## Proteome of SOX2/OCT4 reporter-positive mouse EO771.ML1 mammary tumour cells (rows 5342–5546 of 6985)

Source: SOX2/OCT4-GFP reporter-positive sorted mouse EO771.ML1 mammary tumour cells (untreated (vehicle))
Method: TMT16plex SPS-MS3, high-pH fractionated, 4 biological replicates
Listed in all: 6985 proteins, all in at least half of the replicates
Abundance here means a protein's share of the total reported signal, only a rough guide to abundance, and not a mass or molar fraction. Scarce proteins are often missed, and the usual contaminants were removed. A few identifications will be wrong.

rank	gene name	protein	amount (ppm)
5342	Kif21b	Kinesin-like protein KIF21B	29
5343	Pask	PAS domain containing serine/threonine kinase	29
5344	Arl4c	Uncharacterized protein	29
5345	Smpd2	Sphingomyelin phosphodiesterase 2	29
5346	Vimp	Histocompatibility 47, isoform CRA_b	29
5347	Mrpl33	Large ribosomal subunit protein bL33m	29
5348	Nectin3	Nectin-3	29
5349	Slc35a3	UDP-N-acetylglucosamine transporter	29
5350	Frk	Tyrosine-protein kinase FRK	29
5351	Icam2	Intercellular adhesion molecule 2	29
5352	Chmp2a	Charged multivesicular body protein 2a	29
5353	Pex13	Peroxisomal membrane protein PEX13	29
5354	Clspn	Claspin	29
5355	Trappc10	Trafficking protein particle complex subunit 10	29
5356	Rcsd1	CapZ-interacting protein	28
5357	Trappc4	Trafficking protein particle complex subunit 4	28
5358	Ajuba	LIM domain-containing protein ajuba	28
5359	Armc1	Armadillo repeat-containing protein 1	28
5360	Kyat3	Kynurenine--oxoglutarate transaminase 3	28
5361	Lmbrd1	Lysosomal cobalamin transport escort protein LMBD1	28
5362	Kctd17	Potassium channel tetramerisation domain-containing 17	28
5363	Slfn5	Schlafen family member 5	28
5364	Stard7	START domain containing 7	28
5365	Top3b	DNA topoisomerase	28
5366	Ring1	E3 ubiquitin-protein ligase RING1	28
5367	Ngly1	Peptide-N(4)-(N-acetyl-beta-glucosaminyl)asparagine amidase	28
5368	Ggnbp2	Gametogenetin-binding protein 2	28
5369	Pld1	Phospholipase	28
5370	Ahcyl2	Putative adenosylhomocysteinase 3	28
5371	Tefm	Transcription elongation factor, mitochondrial	28
5372	Rit1	GTP-binding protein Rit1	28
5373	Mapre3	Microtubule-associated protein	28
5374	Tax1bp3	Tax1-binding protein 3	28
5375	Ccna2	Cyclin-A2	28
5376	Commd5	COMM domain-containing protein 5	28
5377	Nipsnap3b	Protein NipSnap homolog 3B	28
5378	2700062C07Rik	UPF0711 protein C18orf21 homolog	28
5379	Akap12	A kinase (PRKA) anchor protein (Gravin) 12	28
5380	Taf12	Transcription initiation factor TFIID subunit 12	28
5381	Gng5	Guanine nucleotide-binding protein G(I)/G(S)/G(O) subunit gamma-5	28
5382	Bid	BH3-interacting domain death agonist	28
5383	Trappc6b	Trafficking protein particle complex subunit 6B	28
5384	Mrpl32	Large ribosomal subunit protein bL32m	28
5385	2410002F23Rik	2410002F23Rik protein	28
5386	Mtfmt	Uncharacterized protein	28
5387	Gkap1	G kinase-anchoring protein 1	28
5388	Psmf1	Proteasome (Prosome, macropain) inhibitor subunit 1	28
5389	Zc2hc1a	Zinc finger C2HC domain-containing protein 1A	28
5390	Dgkd	Diacylglycerol kinase delta	28
5391	Slc31a1	Uncharacterized protein	28
5392	Cd320	CD320 antigen isoform 002	28
5393	C030006K11Rik	UPF0598 protein C8orf82 homolog	28
5394	Pex26	Peroxisome assembly protein 26	28
5395	Ing1	Inhibitor of growth protein 1	28
5396	Aup1	Ancient ubiquitous protein 1	28
5397	Med20	Mediator of RNA polymerase II transcription subunit 20	28
5398	Psmb9	Proteasome subunit beta	28
5399	Zkscan3	Zinc finger protein with KRAB and SCAN domains 3	28
5400	Arhgef17	Rho guanine nucleotide exchange factor 17	28
5401	Polr2j	DNA-directed RNA polymerase II subunit RPB11	28
5402	Ltbr	Uncharacterized protein	28
5403	Gtf2h2	General transcription factor IIH subunit	28
5404	Cox10	Protoheme IX farnesyltransferase, mitochondrial	28
5405	Fam114a1	Protein Noxp20	28
5406	Nrde2	Nuclear exosome regulator NRDE2	28
5407	Brip1	Fanconi anemia group J protein homolog	28
5408	Med31	Mediator of RNA polymerase II transcription subunit 31	28
5409	Irga6	Immunity-related GTPase family member a6	28
5410	Chrm4	Muscarinic acetylcholine receptor	28
5411	Hprt	Hypoxanthine guanine phosphoribosyl transferase	27
5412	Rilpl2	RILP-like protein 2	27
5413	Lgals7	Galectin	27
5414	Chfr	E3 ubiquitin-protein ligase CHFR	27
5415	Tmem120a	Transmembrane protein 120A	27
5416	Prr11	Proline-rich protein 11	27
5417	Nudcd2	NudC domain-containing protein 2	27
5418	Supt7l	STAGA complex 65 subunit gamma	27
5419	Sirt7	NAD-dependent protein deacetylase sirtuin-7	27
5420	Csf1	Macrophage colony-stimulating factor 1	27
5421	Pibf1	Progesterone immunomodulatory-binding factor 1	27
5422	Mrpl47	Large ribosomal subunit protein uL29m	27
5423	Rtn4ip1	Reticulon 4 interacting protein 1	27
5424	Usp40	Ubiquitin carboxyl-terminal hydrolase 40	27
5425	Utp14b	U3 small nucleolar RNA-associated protein 14 homolog B	27
5426	Cacul1	2700078E11Rik protein	27
5427	Wdr35	WD repeat-containing protein 35	27
5428	Ptrhd1	Putative peptidyl-tRNA hydrolase PTRHD1	27
5429	Fbxo2	Uncharacterized protein	27
5430	Pja1	RING-type domain-containing protein	27
5431	Gemin6	Gem-associated protein 6	27
5432	St7	Suppressor of tumorigenicity 7 protein	27
5433	Ppt2	Lysosomal thioesterase PPT2	27
5434	Fut11	GDP-fucose protein O-fucosyltransferase 4	27
5435	Fam102b	Protein FAM102B	27
5436	Ormdl3	ORM1-like protein 3	27
5437	Rhbdf2	Inactive rhomboid protein 2	27
5438	Apol9a	Apol9a protein	27
5439	Eogt	EGF domain-specific O-linked N-acetylglucosamine transferase	27
5440	Myo19	Unconventional myosin-XIX	27
5441	Med15	Mediator of RNA polymerase II transcription subunit 15	27
5442	Chst12	Carbohydrate sulfotransferase 12	27
5443	Ing4	Inhibitor of growth protein 4	27
5444	Foxo3	Forkhead box protein O3	27
5445	Tra2a	Transformer-2 protein homolog alpha	27
5446	Mdp1	Magnesium-dependent phosphatase 1	27
5447	Spc25	Kinetochore protein Spc25	27
5448	Zfx	Zfx protein	27
5449	Ctif	CBP80/20-dependent translation initiation factor	27
5450	Yipf3	Protein YIPF3	27
5451	Unk	RING finger protein unkempt homolog	27
5452	Mtr	Methionine synthase	27
5453	Acap3	ArfGAP with coiled-coil, ankyrin repeat and PH domains 3	27
5454	Hscb	Iron-sulfur cluster co-chaperone protein HscB	27
5455	Rlf	Rearranged L-myc fusion sequence	27
5456	Myl12a	Myosin, light chain 12A, regulatory, non-sarcomeric	27
5457	Dnph1	5-hydroxymethyl-dUMP N-hydrolase	27
5458	Lpin3	MKIAA4023 protein	27
5459	Srebf1	Sterol regulatory element-binding protein 1	27
5460	Bltp3b	Bridge-like lipid transfer protein family member 3B	27
5461	Pecr	Peroxisomal trans-2-enoyl-CoA reductase	27
5462	Atp2b2	Calcium-transporting ATPase	27
5463	Pcgf6	Polycomb group RING finger protein 6	27
5464	Crabp1	Cellular retinoic acid-binding protein 1	27
5465	Ube2cbp	E3 ubiquitin-protein ligase E3D	26
5466	Ccdc117	Coiled-coil domain-containing protein 117	26
5467	Nectin2	Nectin-2	26
5468	Ndfip2	NEDD4 family-interacting protein 2	26
5469	Sgf29	SAGA-associated factor 29	26
5470	Mettl14	N(6)-adenosine-methyltransferase non-catalytic subunit METTL14	26
5471	Exog	Nuclease EXOG, mitochondrial	26
5472	Cinp	Cyclin-dependent kinase 2-interacting protein	26
5473	Fn3krp	Ketosamine-3-kinase	26
5474	Rbm15b	Putative RNA-binding protein 15B	26
5475	Zbtb14	Zinc finger and BTB domain-containing protein 14	26
5476	Clec1a	C-type lectin domain family 1 member A	26
5477	Cenpo	Centromere protein O	26
5478	Acsf3	Malonate--CoA ligase ACSF3, mitochondrial	26
5479	Ddx11	ATP-dependent DNA helicase DDX11	26
5480	1110059E24Rik	Uncharacterized protein C9orf85 homolog	26
5481	Tnip2	TNFAIP3-interacting protein 2	26
5482	Usp46	Ubiquitin carboxyl-terminal hydrolase 46	26
5483	Loxl3	Lysyl oxidase homolog 3	26
5484	Stx12	t-SNARE coiled-coil homology domain-containing protein	26
5485	Tspo	Translocator protein	26
5486	Pdcd2l	Programmed cell death protein 2-like	26
5487	Riox1	Ribosomal oxygenase 1	26
5488	Polr3d	DNA-directed RNA polymerase III subunit RPC4	26
5489	Unkl	Putative E3 ubiquitin-protein ligase UNKL	26
5490	Fbxl15	F-box/LRR-repeat protein 15	26
5491	Foxo4	Forkhead box protein O4	26
5492	Tbc1d7	TBC1 domain family member 7	26
5493	Ttc9c	Tetratricopeptide repeat protein 9C	26
5494	Amacr	Alpha-methylacyl-CoA racemase	26
5495	Sfrs18	Splicing factor, arginine/serine-rich 18	26
5496	Bcorl1	BCL-6 corepressor-like protein 1	26
5497	8430419L09Rik	RIKEN cDNA 8430419L09	26
5498	Ccdc85c	Coiled-coil domain-containing protein 85C	26
5499	Znf655	Zinc finger protein 655	26
5500	Rttn	Rotatin	26
5501	Nme1	Nucleoside diphosphate kinase	26
5502	Mrps18a	Large ribosomal subunit protein mL66	26
5503	Cirbp	Cold-inducible RNA-binding protein	26
5504	Zfp384	Zfp384 protein	26
5505	Ralgapa2	Ral GTPase-activating protein subunit alpha-2	26
5506	Mcrip2	MAPK regulated corepressor interacting protein 2	26
5507	Phf15	E3 ubiquitin-protein ligase Jade-2	26
5508	Arhgap23	Rho GTPase-activating protein 23	26
5509	Erlec1	Endoplasmic reticulum lectin 1	26
5510	Smug1	Single-strand selective monofunctional uracil DNA glycosylase	26
5511	Bri3bp	BRI3-binding protein	26
5512	Igf2bp3	Y-box binding protein	26
5513	Lgalsl	Galectin-related protein	26
5514	Dot1l	Histone-lysine N-methyltransferase, H3 lysine-79 specific	26
5515	Lysmd3	LysM and putative peptidoglycan-binding domain-containing protein 3	26
5516	Pik3r1	Phosphatidylinositol 3-kinase regulatory subunit alpha	26
5517	Dnajb2	DnaJ homolog subfamily B member 2	26
5518	Repin1	Repin1 protein	26
5519	Zbtb33	Zinc finger and BTB domain containing 33	26
5520	Flrt2	Leucine-rich repeat transmembrane protein FLRT2	26
5521	Zcchc7	Zinc finger CCHC domain-containing protein 7	26
5522	Caskin2	Caskin-2	26
5523	Maskbp3	Multiple ankyrin repeats single KH domain binding protein 3	26
5524	Nipsnap1	Protein NipSnap homolog 1	26
5525	Gfpt2	Glutamine--fructose-6-phosphate aminotransferase [isomerizing] 2	25
5526	Mrps14	28S ribosomal protein S14, mitochondrial	25
5527	Sept8	Septin 8	25
5528	Tprg1l	Tumor protein p63-regulated gene 1-like protein	25
5529	Polr3h	DNA-directed RNA polymerase III subunit RPC8	25
5530	Ndufaf6	NADH dehydrogenase (ubiquinone) complex I, assembly factor 6	25
5531	Atxn3	Ataxin-3	25
5532	Aldh3a2	Aldehyde dehydrogenase	25
5533	Slc15a4	Solute carrier family 15 member 4	25
5534	Slc30a9	Solute carrier family 30 (Zinc transporter), member 9	25
5535	Tbc1d22a	TBC1 domain family member 22A	25
5536	Vps52	Vacuolar protein sorting-associated protein 52 homolog	25
5537	Actr8	Actin-related protein 8	25
5538	L3hypdh	Trans-L-3-hydroxyproline dehydratase	25
5539	Aamdc	Mth938 domain-containing protein	25
5540	Suv39h2	Histone-lysine N-methyltransferase	25
5541	Rab23	RAB23, member RAS oncogene family, isoform CRA_a	25
5542	Slc17a5	Sialin	25
5543	Nherf2	Na(+)/H(+) exchange regulatory cofactor NHE-RF2	25
5544	Kiaa2013	Uncharacterized protein KIAA2013	25
5545	Slc25a51	Mitochondrial nicotinamide adenine dinucleotide transporter SLC25A51	25
5546	Slc9a8	Sodium/hydrogen exchanger 8	25